Early LPS response in human blood monocytes from healthy donors

Monocytes from healthy donors were purified from blood using CD14 beads and cultured for 4 hours with or without 100 ng/ml bacterial lipopolysaccharide (LPS). LPS signals through the Toll-like receptor TLR4 and rapidly switches on inflammatory and interferon-driven gene programmes in monocytes.

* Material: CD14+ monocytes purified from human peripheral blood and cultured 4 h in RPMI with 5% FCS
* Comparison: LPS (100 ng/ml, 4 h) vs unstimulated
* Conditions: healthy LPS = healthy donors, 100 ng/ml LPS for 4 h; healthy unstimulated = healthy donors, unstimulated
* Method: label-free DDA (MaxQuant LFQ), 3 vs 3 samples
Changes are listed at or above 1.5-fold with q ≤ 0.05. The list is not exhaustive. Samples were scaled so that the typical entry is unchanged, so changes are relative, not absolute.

Of 3091 proteins compared, 4 were higher and 1 lower in “healthy LPS” than in “healthy unstimulated”.

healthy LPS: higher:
{"gene name": "IFIT3", "protein": "Interferon-induced protein with tetratricopeptide repeats 3", "fold change": "97x", "replicates agreeing": "3/3"}
{"gene name": "PFKFB3", "protein": "6-phosphofructo-2-kinase/fructose-2,6-bisphosphatase 3", "fold change": "5.9x", "replicates agreeing": "3/3"}
{"gene name": "CTNNA1", "protein": "Catenin alpha-1", "fold change": "5.5x", "replicates agreeing": "3/3"}
{"gene name": "RAB11FIP1", "protein": "Rab11 family-interacting protein 1", "fold change": "3.8x", "replicates agreeing": "3/3"}

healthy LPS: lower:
{"gene": "AHCYL1", "protein": "S-adenosylhomocysteine hydrolase-like protein 1", "fold change": "4.3x", "replicates agreeing": "3/3"}

Few proteins pass the threshold at this early time point. The clearest induced protein is IFIT3, an interferon-stimulated gene product, and PFKFB3, which drives glycolysis in activated myeloid cells, also rises.